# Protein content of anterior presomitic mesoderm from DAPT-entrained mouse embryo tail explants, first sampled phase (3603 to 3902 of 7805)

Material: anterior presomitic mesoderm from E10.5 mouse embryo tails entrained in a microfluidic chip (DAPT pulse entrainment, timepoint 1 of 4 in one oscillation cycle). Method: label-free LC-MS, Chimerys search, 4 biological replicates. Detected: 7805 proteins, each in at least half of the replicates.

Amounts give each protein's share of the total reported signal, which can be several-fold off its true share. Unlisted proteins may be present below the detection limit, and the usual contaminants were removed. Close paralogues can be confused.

symbol,protein_id,share (ppm)
Palm,Q3TRX4,18
Gyg,K3W4S6,18
Fdxr,Q3UZ58,18
Znf24,Q91VN1,18
Zfyve19,Q9DAZ9,18
Fam91a1,Q3UVG3,18
Srfbp1,Q9CZ91,18
Pole2,O54956,18
Slit2,G3UYX7,18
Cdk5rap2,Q0VGR5,18
Bphl,Q3TDN8,18
N4bp1,Q6A037,18
Fdx1,P46656,18
Pank2,Q7M753,18
Myl12b,Q3THE2,18
DSCC1,Q14AI0,18
Vps18,Q8R307,18
Cwf19l2,Q8BG79,18
Cryzl1,Q921W4,18
Strip1,Q3UGC1,18
Mta3,Q3UII8,18
Galk2,Q3U3H5,18
Tab1,Q8CF89,18
Clk3,O35492,18
Ralb,Q8CCG5,18
A1E5T5,A1E5T5,18
Appl2,Q3TB15,18
Elf2,A0A0B4J1G5,18
Uqcc2,Q9CQY6,18
Gsk3a,Q2NL51,18
Ift140,E9PY46,18
Rfx3,P48381,18
Apoe,Q3TXU4,18
Ift22,Q9DAI2,18
Ntan1,Q64311,18
Reep3,A0A1W2P8A8,18
Ikbkb,Q5D0E0,18
Bcas3,Q8CCN5,18
Med14,A2ABV5,18
Cwf19l1,Q8CI33,18
Ngdn,Q9DB96,18
Gne,Q3UW64,18
Sdhd,Q9CXV1,18
Lemd3,D3YU56,18
Cdca7l,Q922M5,18
Scrn2,Q8VCA8,18
Reep5,G3X8R0,18
Mrps11,Q3U8Y1,17
Vps53,Q3TLZ3,17
Ift74,Q8BKE9,17
Kif3a,B1AQZ2,17
Ate1,A0A1L1SQ41,17
Ethe1,Q9DCM0,17
Mrpl18,Q9CQL5,17
Med20,Q9R0X0,17
Stat1,A0A087WSP5,17
Setd7,Q8VHL1,17
Lrp4,Q8VI56,17
Usp34,F6WJB7,17
Mier1,Q5UAK0,17
Nom1,Q3UFM5,17
Exoc1,Q6P1Y9,17
Hira,Q61666,17
Lcmt1,A0A0U1RNF2,17
Guk1,Q64520,17
Cdx2,P43241,17
Gphn,A0JNY3,17
Rpia,P47968,17
Nectin2,P32507,17
Cc2d1b,Q8BRN9,17
Naa12,Q9CQX6,17
Ddx11,Q6AXC6,17
Ddx3y,Q62095,17
Tacc2,E9Q8T1,17
Agpat4,Q8K4X7,17
Acap2,D4AFX6,17
Hoxc12,Q8K5B8,17
Itpr1,P11881,17
Nab2,Q61127,17
Mrpl16,Q99N93,17
Bola1,Q9D8S9,17
Notch2,O35516,17
Gm14399,A2ARW8,17
Raph1,F2Z3U3,17
Mphosph6,Q9D1Q1,17
Gemin4,Q3URX8,17
Tanc1,B9EJ77,17
Cdca2,Q14B71,17
Grcc10,O35127,17
Tut7,Q5BLK4,17
Gosr1,O88630,17
Myo1c,Q9WTI7,17
Ostc,Q78XF5,17
Dhx57,Q6P5D3,17
Taf10,Q8K0H5,17
Znhit6,Q3UFB2,17
Atf7ip,Q7TT18,17
Dip2b,Q3UH60,17
Drap1,D3YY09,17
Rnf113a2,Q14B01,17
L2hgdh,Q91YP0,17
Adam17,Q3UV09,17
Exoc3,Q8K0E2,17
Sp1,O89090,17
Agap3,F8VQE9,17
Casp8,A0A087WQT6,17
Kctd9,E9PUA6,17
Itch,Q571M5,17
Rabgef1,Q9JM13,17
Fsd1,Q7TPM6,17
Znf280c,Q6P3Y5,17
Atp6v1d,P57746,17
Babam1,Q3UI43,17
Zswim8,Q3UHH1,17
Ipo8,Q7TMY7,17
Crbn,Q8C7D2,17
Sh3pxd2a,O89032,17
Amdhd2,Q8JZV7,17
Pgm5,Q8BZF8,17
Slbp,P97440,17
Cdc42ep4,Q9JM96,17
Ep300,B2RWS6,17
Atg16l1,Q8C0J2,17
Arid4b,A2CG63,17
Ell,O08856,17
Gga1,Q8R0H9,17
Arl6ip1,Q3THR3,17
Arl14ep,Q8BIX3,17
Tssc4,Q9JHE7,17
Igfbp4,P47879,17
Elmo1,Q8BPU7,17
Cltb,Q3TJ95,17
Gpt2,Q8BGT5,17
Ppp6r1,B2RUA5,17
Cenpe,E9QKK1,17
C1d,O35473,17
Stk4,Q9JI11,17
Epb41l5,Q8BGS1,17
Tomm5,B1AXP6,17
Plxna1,P70206,17
Zmym3,Q9JLM4,17
Shoc2,O88520,17
Tmem87a,A2AQJ6,17
Dctn6,Q9WUB4,16
Rpp38,A2AJG0,16
Xpnpep3,B7ZMP1,16
Urb2,E9Q7L1,16
Tpbg,Q9Z0L0,16
Mrps12,O35680,16
Anxa11,P97384,16
Trappc12,Q8K2L8,16
Dpm1,O70152,16
Twsg1,Q9EP52,16
Atat1,Q8K341,16
Nipsnap1,O55125,16
Glmn,Q8BZM1,16
Orc3,Q3ULT0,16
Ascc3,E9PZJ8,16
Gba1,P17439,16
Ppp1r9b,Q6R891,16
Fdft1,P53798,16
Cnot7,Q543X5,16
Mrps17,Q9CQE3,16
Rpl37,Q9D823,16
Aldh1l2,Q8K009,16
Lamtor2,Q9JHS3,16
Mmp14,P53690,16
Suv39h2,A0A0R4J074,16
Ap3s1,Q9DCR2,16
Fbxl18,E9PYR1,16
Dsn1,Q9CYC5,16
Faim,D3Z3C1,16
Comt,O88587,16
Nucb2,P81117,16
Rreb1,Q3UH06,16
Nudt4,Q8R2U6,16
Nme3,Q9WV85,16
Khnyn,Q80U38,16
Fcf1,Q9CTH6,16
Hmg20b,Q9Z104,16
Trim56,A0A0R4J0Q6,16
Stam,Q3UMC8,16
Dbr1,Q923B1,16
Q3TMV8,Q3TMV8,16
Dnajc19,Q9CQV7,16
Ppif,Q99KR7,16
Shtn1,Q8K2Q9,16
Cdk5,Q543F6,16
Tpd52,D3Z637,16
Ralgapb,A2ACC6,16
Rabggtb,P53612,16
Triobp,Q99KW3,16
Nt5c3a,Q9D020,16
Gatd1,Q8BFQ8,16
Kctd10,Q922M3,16
Mmtag2,Q99LX5,16
Cnksr3,Q8BMA3,16
Dnajb12,Q9QYI4,16
Coil,E9Q284,16
Fsaf1,Q8CIL4,16
Cdk5rap3,Q3TLJ5,16
Adgra3,Q7TT36,16
Slc7a5,Q3UQM7,16
Golm1,Q3UZG0,16
Sptb,B2RX08,16
Senp1,M0QWX4,16
Armcx2,Q6A058,16
Sord,Q64442,16
Bud13,Q8R149,16
Paxip1,Q6NZQ4,16
Mrpl27,Q99N92,16
Chmp3,Q9CQ10,16
Tbce,Q8CIV8,16
Septin6,Q9R1T4,16
Angel2,Q8K1C0,16
Mafg,O54790,16
Ripk1,Q60855,16
Ppp1r11,A5A4Y9,16
Coro6,Q920M5,16
Znf609,Q8BZ47,16
Kbtbd11,Q8BNW9,16
Mrps36,Q9D6T9,16
Telo2,Q9DC40,16
Recql5,Q8VID5,16
Tulp3,O88413,16
Ascc1,Q9D8Z1,16
Diablo,Q9JIQ3,16
Exoc8,Q6PGF7,16
Mipep,A6H611,16
Mapk7,Q9WVS8,16
1700037H04Rik,F8WIU1,16
Arid4a,F8VPQ2,16
Stk26,Q99JT2,16
Pam16,Q9CQV1,16
Rida,P52760,16
Lmo4,P61969,16
Mllt3,A2AM29,16
Emb,P21995,16
Scamp3,Q3UXS0,16
Hgh1,Q8C3I8,16
Cirbp,P60824,16
Zng1,Q8VEH6,16
Gtse1,Q542Q3,16
Aif1l,Q9EQX4,16
Arl6ip5,Q8R5J9,16
Arhgap28,Q8BN58,16
Ing4,Q8C0D7,15
Rad54l2,E9QKL0,15
Men1,A0A0R4J1I3,15
Ube2s,A0A0U1RQ37,15
Rigi,Q6Q899,15
Rpf1,Q7TND5,15
Fer,P70451,15
Resf1,B2KFD2,15
Smarcal1,Q8BJL0,15
Prr12,E9PYL2,15
Mrps18a,Q5U5I3,15
Fzd7,Q810L8,15
Rnf187,A0A0J9YQM4,15
Washc2,Q6PGL7,15
Pggt1b,B2RU91,15
Pcolce,Q61398,15
Znf787,Q8BIF9,15
Rnf13,O54965,15
Prkd3,Q5FWX6,15
Fndc3c1,Q6DFV6,15
Lsm14b,Q8CGC4,15
Cacna2d1,O08532,15
Mettl1,Q9Z120,15
Ect2,Q07139,15
Atp2c1,Q3UZR5,15
Ints12,Q9D168,15
Wdr73,Q9CWR1,15
Poc5,Q9DBS8,15
Rab5a,Q9CQD1,15
Ggps1,Q3V0T8,15
Wbp4,Q61048,15
Hoxd13,P70217,15
Znf280d,Q68FE8,15
Mvk,Q9R008,15
Cep43,Q66JX5,15
Alkbh6,Q8K2U2,15
Sdf2l1,Q9ESP1,15
Gse1,Q3U3C9,15
Zdhhc13,Q9CWU2,15
Heph,Q9Z0Z4,15
Blm,E9PZ97,15
Ppp4r3b,Q922R5,15
Fmnl2,A2APV2,15
Znf146,Q8BQN6,15
Ppp1r21,Q3TDD9,15
Pard6g,Q9JK84,15
Nynrin,Q5DTZ0,15
Peg12,Q9WVA7,15
gag,Q7TQ39,15
Pdzd8,B9EJ80,15
Uba5,Q8VE47,15
Haus1,Q8BHX1,15
Fkbp15,Q6P9Q6,15
Evl,P70429,15